== Resistance to glucose repression protein 1 (REG1), Saccharomyces cerevisiae [Q00816] ==

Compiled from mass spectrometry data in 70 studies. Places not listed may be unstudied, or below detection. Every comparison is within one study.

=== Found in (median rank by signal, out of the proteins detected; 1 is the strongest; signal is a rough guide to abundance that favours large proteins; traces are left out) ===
colonies  rank 880 of 2500 (1 study)
cultured cells  rank 1400 of 3300 (63 studies, middle half 760 to 1700)

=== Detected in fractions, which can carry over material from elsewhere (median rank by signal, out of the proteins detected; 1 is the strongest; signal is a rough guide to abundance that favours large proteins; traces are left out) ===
cultured cells, soluble fraction  rank 130 of 2200 (2 studies, 120 to 140)
cultured cells, insoluble fraction  rank 880 of 3300 (1 study)

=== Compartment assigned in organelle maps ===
cytosol (UniProt gives nucleus)  yeast cells

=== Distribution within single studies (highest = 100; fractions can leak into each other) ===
fractions of cultured cells: whole 100, ER membranes, Rtn1 immunoisolation 75, crude membranes 41, carbonate-washed membranes 30
fractions of cultured cells: cytosol 100, 12,000 g pellet 17, 6,000 g pellet 17, 1,000 g pellet 15, down to 78,000 g pellet 6

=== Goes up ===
Saccharomyces cerevisiae chemostat cultures at dilution rate 0.2 per hour; nitrogen limitation (C/N 50) vs carbon limitation: 1.6x (n=2)
haploid Saccharomyces cerevisiae cells grown in SCD medium; prior heat shock vs no heat shock, 1 h glucose starvation: 1.6x (n=4)

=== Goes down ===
soluble fraction of Saccharomyces cerevisiae cultures; 42 °C for 30 min then recovery at 25 °C vs 25 °C: 2.1x (n=3)
whole cells of Saccharomyces cerevisiae strain BY4741; oleate vs glucose as carbon source: 1.5x (n=4)

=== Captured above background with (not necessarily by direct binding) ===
anti-GFP pull-downs from Saccharomyces cerevisiae cells expressing GFP or GFP-Sgt1; GFP-Sgt1 pull-down vs GFP alone, at 30 °C: 2x (n=4)
anti-GFP pull-downs from Saccharomyces cerevisiae cells expressing GFP or GFP-Sgt1; GFP-Sgt1 pull-down vs GFP alone, after heat shock at 42 °C for 30 min: 9.1x (n=4)

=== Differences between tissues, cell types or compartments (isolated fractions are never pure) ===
Saccharomyces cerevisiae cells expressing Elo3 bait grown in SCD complete medium; Elo3-isolated ER membranes vs whole cell lysate: 3.5x lower (n=3)
Saccharomyces cerevisiae cells expressing Rtn1 bait grown in SCD complete medium; Rtn1-isolated ER membranes vs whole cell lysate: 3.1x lower (n=3)

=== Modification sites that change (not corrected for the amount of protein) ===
S2 phosphorylation (Q00816): Saccharomyces cerevisiae wild-type cells grown in synthetic dextrose complete medium; nitrogen starvation vs exponential growth, wild type: 10x lower (n=6)
S242 phosphorylation (Q00816): Saccharomyces cerevisiae cells grown in SD medium; 8 days of starvation vs exponential growth, both untreated: 11x higher (n=3)
S242 phosphorylation (Q00816): Saccharomyces cerevisiae wild-type cells grown in synthetic dextrose complete medium; nitrogen starvation vs exponential growth, wild type: 1.5x higher (n=6)
S242 phosphorylation (Q00816): Saccharomyces cerevisiae BY4741 cells; starvation vs exponential growth: 6.9x higher (n=2)
S344 phosphorylation (Q00816): Saccharomyces cerevisiae wild-type cells grown in synthetic dextrose complete medium; nitrogen starvation vs exponential growth, wild type: 5.7x lower (n=6)
S346 phosphorylation (Q00816): Saccharomyces cerevisiae wild-type cells grown in synthetic dextrose complete medium; nitrogen starvation vs exponential growth, wild type: 7.3x lower (n=6)
S346 phosphorylation (Q00816): Saccharomyces cerevisiae BY4741 cells; starvation vs exponential growth: 15x higher (n=2)
S347 phosphorylation (Q00816): Saccharomyces cerevisiae cells grown in synthetic dextrose complete medium; rapamycin for 1 h vs untreated, in npr1 deletion cells: 1.6x lower (n=3)
S349 phosphorylation (Q00816): Saccharomyces cerevisiae wild-type cells grown in synthetic dextrose complete medium; nitrogen starvation vs exponential growth, wild type: 2.6x lower (n=6)
S402 phosphorylation (Q00816): Saccharomyces cerevisiae wild-type cells grown in synthetic dextrose complete medium; nitrogen starvation vs exponential growth, wild type: 2.1x lower (n=6)
S421 phosphorylation (Q00816): Saccharomyces cerevisiae cells grown in SD medium; 8 days of starvation vs exponential growth, both untreated: quantified only in exponential untreated (n=3)
S421 phosphorylation (Q00816): Saccharomyces cerevisiae BY4741 cells; starvation vs exponential growth: 14x lower (n=2)
S446 phosphorylation (Q00816): Saccharomyces cerevisiae cells grown in synthetic dextrose complete medium; rapamycin for 1 h vs untreated, in npr1 deletion cells: 4.9x higher (n=3)
S483 phosphorylation (Q00816): Saccharomyces cerevisiae BY4741 cells; starvation vs exponential growth: 2x lower (n=2)
S490 phosphorylation (Q00816): Saccharomyces cerevisiae wild-type cells grown in synthetic dextrose complete medium; nitrogen starvation vs exponential growth, wild type: 2.4x lower (n=6)
S490 phosphorylation (Q00816): Saccharomyces cerevisiae BY4741 cells; starvation vs exponential growth: 2.5x higher (n=2)
S570 phosphorylation (Q00816): Saccharomyces cerevisiae wild-type cells grown in synthetic dextrose complete medium; nitrogen starvation vs exponential growth, wild type: 3.3x lower (n=6)
S570 phosphorylation (Q00816): Saccharomyces cerevisiae BY4741 cells; starvation vs exponential growth: 4x higher (n=2)
S572 phosphorylation (Q00816): Saccharomyces cerevisiae cells grown in synthetic dextrose complete medium; rapamycin for 1 h vs untreated, in npr1 deletion cells: 9.8x lower (n=3)
S572 phosphorylation (Q00816): Saccharomyces cerevisiae wild-type cells grown in synthetic dextrose complete medium; nitrogen starvation vs exponential growth, wild type: 16x lower (n=6)
S572 phosphorylation (Q00816): Saccharomyces cerevisiae BY4741 cells; starvation vs exponential growth: 5.9x lower (n=2)
S576 phosphorylation (Q00816): Saccharomyces cerevisiae cells grown in synthetic dextrose complete medium; rapamycin for 1 h vs untreated, in npr1 deletion cells: 3.7x higher (n=3)
S576 phosphorylation (Q00816): Saccharomyces cerevisiae cells grown in SD medium; 8 days of starvation vs exponential growth, both untreated: 1.7x higher (n=3)
S576 phosphorylation (Q00816): Saccharomyces cerevisiae wild-type cells grown in synthetic dextrose complete medium; nitrogen starvation vs exponential growth, wild type: 3.6x higher (n=6)
S576 phosphorylation (Q00816): Saccharomyces cerevisiae BY4741 cells; starvation vs exponential growth: 2.3x lower (n=2)
S583 phosphorylation (Q00816): Saccharomyces cerevisiae BY4741 cells; starvation vs exponential growth: 2.1x lower (n=2)
S66 phosphorylation (Q00816): Saccharomyces cerevisiae cells grown in SD medium; 8 days of starvation vs exponential growth, both untreated: quantified only in day 8 untreated (n=3)
S75 phosphorylation (Q00816): Saccharomyces cerevisiae wild-type cells grown in synthetic dextrose complete medium; nitrogen starvation vs exponential growth, wild type: 2.5x lower (n=6)
S75 phosphorylation (Q00816): Saccharomyces cerevisiae BY4741 cells; starvation vs exponential growth: 3.4x higher (n=2)
S769 phosphorylation (Q00816): Saccharomyces cerevisiae wild-type cells grown in synthetic dextrose complete medium; nitrogen starvation vs exponential growth, wild type: 1.7x lower (n=6)
S769 phosphorylation (Q00816): Saccharomyces cerevisiae BY4741 cells; starvation vs exponential growth: 1.8x higher (n=2)
S778 phosphorylation (Q00816): Saccharomyces cerevisiae wild-type cells grown in synthetic dextrose complete medium; nitrogen starvation vs exponential growth, wild type: 2.9x lower (n=6)
S778 phosphorylation (Q00816): Saccharomyces cerevisiae BY4741 cells; starvation vs exponential growth: 2.1x higher (n=2)
S886 phosphorylation (Q00816): Saccharomyces cerevisiae wild-type cells grown in synthetic dextrose complete medium; nitrogen starvation vs exponential growth, wild type: 8.5x lower (n=6)
S886 phosphorylation (Q00816): Saccharomyces cerevisiae BY4741 cells; starvation vs exponential growth: 77x higher (n=2)
S889 phosphorylation (Q00816): Saccharomyces cerevisiae wild-type cells grown in synthetic dextrose complete medium; nitrogen starvation vs exponential growth, wild type: 10x lower (n=6)
S898 phosphorylation (Q00816): Saccharomyces cerevisiae wild-type cells grown in synthetic dextrose complete medium; nitrogen starvation vs exponential growth, wild type: 2.4x lower (n=6)
S914 phosphorylation (Q00816): Saccharomyces cerevisiae wild-type cells grown in synthetic dextrose complete medium; nitrogen starvation vs exponential growth, wild type: 2.8x higher (n=6)
S922 phosphorylation (Q00816): Saccharomyces cerevisiae wild-type cells grown in synthetic dextrose complete medium; nitrogen starvation vs exponential growth, wild type: 2.5x lower (n=6)
S925 phosphorylation (Q00816): Saccharomyces cerevisiae cells grown in SD medium; 8 days of starvation vs exponential growth, both untreated: quantified only in day 8 untreated (n=3)
S925 phosphorylation (Q00816): Saccharomyces cerevisiae wild-type cells grown in synthetic dextrose complete medium; nitrogen starvation vs exponential growth, wild type: 3.3x lower (n=6)
S936 phosphorylation (Q00816): Saccharomyces cerevisiae cells grown in SD medium; 8 days of starvation vs exponential growth, both untreated: quantified only in day 8 untreated (n=3)
S936 phosphorylation (Q00816): Saccharomyces cerevisiae wild-type cells grown in synthetic dextrose complete medium; nitrogen starvation vs exponential growth, wild type: 1.5x lower (n=6)
S972 phosphorylation (Q00816): Saccharomyces cerevisiae wild-type cells grown in synthetic dextrose complete medium; nitrogen starvation vs exponential growth, wild type: 2.2x lower (n=6)
S976 phosphorylation (Q00816): Saccharomyces cerevisiae cells grown in SD medium; 8 days of starvation vs exponential growth, both untreated: quantified only in day 8 untreated (n=3)
S977 phosphorylation (Q00816): Saccharomyces cerevisiae cells grown in SD medium; 8 days of starvation vs exponential growth, both untreated: quantified only in day 8 untreated (n=3)
S977 phosphorylation (Q00816): Saccharomyces cerevisiae wild-type cells grown in synthetic dextrose complete medium; nitrogen starvation vs exponential growth, wild type: 2.2x lower (n=6)
S977 phosphorylation (Q00816): Saccharomyces cerevisiae BY4741 cells; starvation vs exponential growth: 11x higher (n=2)
S980 phosphorylation (Q00816): Saccharomyces cerevisiae wild-type cells grown in synthetic dextrose complete medium; nitrogen starvation vs exponential growth, wild type: 1.8x lower (n=6)
S980 phosphorylation (Q00816): Saccharomyces cerevisiae BY4741 cells; starvation vs exponential growth: 18x higher (n=2)
T579 phosphorylation (Q00816): Saccharomyces cerevisiae cells grown in synthetic dextrose complete medium; rapamycin for 1 h vs untreated, in npr1 deletion cells: 18x lower (n=3)
T767 phosphorylation (Q00816): Saccharomyces cerevisiae wild-type cells grown in synthetic dextrose complete medium; nitrogen starvation vs exponential growth, wild type: 3.4x lower (n=6)
T896 and/or S898 phosphorylation (Q00816): Saccharomyces cerevisiae BY4741 cells; starvation vs exponential growth: 6.9x higher (n=2)
T974 phosphorylation (Q00816): Saccharomyces cerevisiae cells grown in SD medium; 8 days of starvation vs exponential growth, both untreated: quantified only in day 8 untreated (n=3)